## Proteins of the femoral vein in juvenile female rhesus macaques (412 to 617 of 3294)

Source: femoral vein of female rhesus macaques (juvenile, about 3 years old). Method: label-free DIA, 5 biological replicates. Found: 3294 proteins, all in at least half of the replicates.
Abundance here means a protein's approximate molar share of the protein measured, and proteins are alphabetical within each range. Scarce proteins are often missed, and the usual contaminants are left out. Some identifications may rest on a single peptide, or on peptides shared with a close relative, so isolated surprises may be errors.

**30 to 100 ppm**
* A0A059TER6 – Microtubule-associated protein
* A0A0H4LDP9 – Immunglobulin light chain variable region
* A0A0H4LDU5 – Immunglobulin light chain variable region
* A0A0H4LFI5 – Immunglobulin light chain variable region
* A0A0H4LFN4 – Immunglobulin light chain variable region
* A0A0H4LHJ3 – Immunglobulin light chain variable region
* A0A1D5Q0H4
* A0A1D5Q284
* A0A1D5Q311
* A0A1D5Q473
* A0A1D5Q4L3
* A0A1D5Q5W8
* A0A1D5Q6M3
* A0A1D5Q7X4
* A0A1D5Q8U3
* A0A1D5Q8Y9
* A0A1D5QCV8
* A0A1D5QEL7
* A0A1D5QFN7
* A0A1D5QMI0
* A0A1D5QN55
* A0A1D5QNS3
* A0A1D5QPJ7
* A0A1D5QRL3
* A0A1D5QW71
* A0A1D5QX99
* A0A1D5QZS0
* A0A1D5R1N5
* A0A1D5R2J4
* A0A1D5R4U5
* A0A1D5R9P8
* A0A1D5RA11
* A0A1D5RAJ7
* A0A1D5RED3
* A0A1D5RGK5
* A0A1D5RHL0
* A0A1D5RIU6
* A0A1D5RKP9
* A0A1Z2TI00 – Immunglobulin light chain variable region
* ABCC2 – Canalicular multispecific organic anion transporter 1
* ACO2 – Aconitate hydratase, mitochondrial
* ACTN2 – F-actin cross-linking protein
* AEBP1 – Adipocyte enhancer-binding protein 1
* AFM – Afamin
* AKR1B1 – aldose reductase
* AKR1B10 – Aldo-keto reductase family 1 member B10
* ALDH1L2 – 10-formyltetrahydrofolate dehydrogenase
* ANXA11 – Annexin
* APCS – Pentraxin family member
* APOD – Apolipoprotein D
* APOE – Apolipoprotein E
* ARGLU1 – Arginine and glutamate rich 1
* ARL6IP5 – PRA1 family protein
* ARPC2 – Arp2/3 complex 34 kDa subunit
* ARPC3 – Actin-related protein 2/3 complex subunit 3
* ARPC5 – Actin-related protein 2/3 complex subunit 5
* ATP1A2 – Sodium/potassium-transporting ATPase subunit alpha
* AZU1 – Azurocidin
* BANF1 – Barrier-to-autointegration factor
* BPGM – Phosphoglycerate mutase
* C9 – Complement component C9
* CBR1 – Carbonyl reductase (NADPH)
* CCT3 – T-complex protein 1 subunit gamma
* CDC42 – Cell division control protein 42 homolog
* CDO1 – Cysteine dioxygenase
* CFAP44 – Cilia- and flagella-associated protein 44
* CFH – Complement factor H
* CFH-L – Complement factor H-like protein
* COL15A1 – Collagen alpha-1(XV) chain
* COMT – Catechol O-methyltransferase
* CORO1A – Coronin
* COX5A – Cytochrome c oxidase subunit 5A, mitochondrial
* CS – Citrate synthase
* CSTB – Cystatin-B
* DDAH2 – DDAH family member 2, ADMA-independent
* DHODH – Haptoglobin
* DLD – Dihydrolipoyl dehydrogenase
* DONSON – ATP synthase peripheral stalk subunit OSCP, mitochondrial
* DUSP3 – Dual specificity protein phosphatase
* DYNC1H1 – Cytoplasmic dynein 1 heavy chain 1
* EEF2 – Elongation factor 2
* EGK_03985 – Transmembrane protein 43
* EGK_05658 – LIM and senescent cell antigen-like-containing domain protein
* EGK_06115 – Neuroblast differentiation-associated protein AHNAK
* EGK_08197 – Myosin heavy chain 1
* EGK_09508 – Tubulin beta chain
* EGK_10413 – Peptidyl-prolyl cis-trans isomerase
* EGK_14422 – Tubulin beta chain
* EGK_16447 – Complement component C7
* EGK_16567 – Microtubule-associated protein 1B
* EGK_17651 – Pyruvate kinase
* EGK_18661 – Mammalian defensins domain-containing protein
* EGK_19037 – RPE-spondin
* EGK_20887 – Lysosome-associated membrane glycoprotein 2
* EGK_21327 – Ig-like domain-containing protein
* EIF5A – Eukaryotic translation initiation factor 5A
* ELANE – Elastase, neutrophil expressed
* ELOA – Large ribosomal subunit protein uL5
* ESYT1 – Extended synaptotagmin-1
* F1D882 – Anti-quaternary epitope monoclonal antibody heavy chain
* F2 – Prothrombin
* F6SHW5
* F6T0Z6
* F6TLR3
* F6U045
* F6VWI4
* F6WTT7
* F6XR95
* F6ZCC4
* F6ZDE9
* F6ZHY1
* F7B4B7
* F7BS81
* F7FFN3
* F7HI62 – Microtubule-associated proteins 1A/1B light chain 3B
* F7HJS5
* F7HS59 – Uncharacterized protein
* FBLN2 – Fibulin-2
* FRZB – Secreted frizzled-related protein 3
* G7NCJ8
* GLUD1 – Glutamate dehydrogenase 1, mitochondrial
* GNB1 – Guanine nucleotide-binding protein G(I)/G(S)/G(T) subunit beta-1
* GPIbA – Platelet glycoprotein Ib alpha chain
* GPX3 – Glutathione peroxidase
* H2AZ1 – Histone H2A
* H9H2M7
* HADH – Hydroxyacyl-coenzyme A dehydrogenase, mitochondrial
* HK1 – Hexokinase-2
* HNRNPD – Heterogeneous nuclear ribonucleoprotein D0
* HNRNPH1 – Heteroous nuclear ribonucleoprotein H1
* HNRNPU – Heterogeneous nuclear ribonucleoprotein U
* HSPCA – Heat shock 90kDa protein 1, alpha
* IFITM10 – Cathepsin D
* ITGA5 – Integrin alpha-5
* ITIH1 – Inter-alpha-trypsin inhibitor heavy chain H1
* ITIH4 – Inter-alpha-trypsin inhibitor heavy chain 4
* JPT1 – Jupiter microtubule associated homolog 1
* LANCL1 – Glutathione S-transferase LANCL1
* LOC106996346 – Small ribosomal subunit protein uS2
* LOC705178 – Cytochrome b-c1 complex subunit Rieske, mitochondrial
* LOC716161 – Protein SCO2 homolog, mitochondrial
* LTA4H – Leukotriene A(4) hydrolase
* LTBP2 – Latent-transforming growth factor beta-binding protein 2
* LTBP4 – Latent-transforming growth factor beta-binding protein 4
* MAOA – Amine oxidase
* MBL1 – Mannose-binding protein C
* MGST2 – Microsomal glutathione S-transferase 2
* MMRN1 – Multimerin-1
* MPIG6B – Megakaryocyte and platelet inhibitory receptor G6b
* MPP1 – 55 kDa erythrocyte membrane protein
* MPST – Sulfurtransferase
* MYH13 – Myosin-7
* NASP – Nuclear autoantigenic sperm protein
* NIBAN1 – Niban apoptosis regulator 1
* OGDH – 2-oxoglutarate dehydrogenase complex component E1
* OLFML3 – Homeodomain interacting protein kinase 1
* OPA1 – Dynamin-like GTPase OPA1, mitochondrial
* P4HB – Protein disulfide-isomerase
* PCBP1 – Poly(rC)-binding protein 1
* PCBP2 – Poly(rC) binding protein 2
* PCMT1 – Protein-L-isoaspartate O-methyltransferase
* PDLIM4 – PDZ and LIM domain protein 4
* PDLIM5 – PDZ and LIM domain 5
* PF4V1 – C-X-C motif chemokine
* PFKP – ATP-dependent 6-phosphofructokinase
* PGK2 – Phosphoglycerate kinase
* PKLR – Pyruvate kinase
* PLEK – Pleckstrin
* PPP1CB – Serine/threonine-protein phosphatase
* PPP2R1A – Protein phosphatase 2 scaffold subunit Aalpha
* PRDX3 – Thioredoxin-dependent peroxide reductase, mitochondrial
* PRDX5 – Peroxiredoxin-5
* PTPA – Serine/threonine-protein phosphatase 2A activator
* PYGB – Alpha-1,4 glucan phosphorylase
* RAB7A – Ras-related protein Rab-7a
* RHOA – Ras homolog family member A
* RPLP1 – Large ribosomal subunit protein P1
* RPN1 – Dolichyl-diphosphooligosaccharide--protein glycosyltransferase subunit 1
* RPS3 – Small ribosomal subunit protein uS3
* RPS4X – 40S ribosomal protein S4
* SASH1 – SAM and SH3 domain-containing protein 1
* SERPINB1 – Leukocyte elastase inhibitor
* SERPIND1 – Heparin cofactor 2
* SERPINF2 – Serpin family F member 2
* SERPINH1 – Serpin H1
* SMTNL2 – Smoothelin like 2
* SOD2 – Superoxide dismutase [Mn], mitochondrial
* SPTAN1 – Spectrin alpha chain, non-erythrocytic 1
* SPTBN1 – Spectrin beta chain
* SQOR – Sulfide:quinone oxidoreductase, mitochondrial
* STK11 – ATP synthase F(1) complex subunit delta, mitochondrial
* SYPL1 – Synaptophysin like 1
* TALDO1 – Transaldolase
* TKT – Transketolase
* TNXB – Tenascin XB
* TREML1 – Triggering receptor expressed on myeloid cells like 1
* TUFM – Elongation factor Tu
* TXN – Thioredoxin
* UGP2 – UTP--glucose-1-phosphate uridylyltransferase
* UQCRC1 – Cytochrome b-c1 complex subunit 1, mitochondrial
* UQCRC2 – Ubiquinol-cytochrome c reductase core protein II
* VDAC3 – Non-selective voltage-gated ion channel VDAC3
* YWHAH – 14-3-3 protein eta

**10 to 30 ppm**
* EGK_10489 – Cytochrome c oxidase subunit 6B1
* F7FD19
* SH2B1 – Calcium-transporting ATPase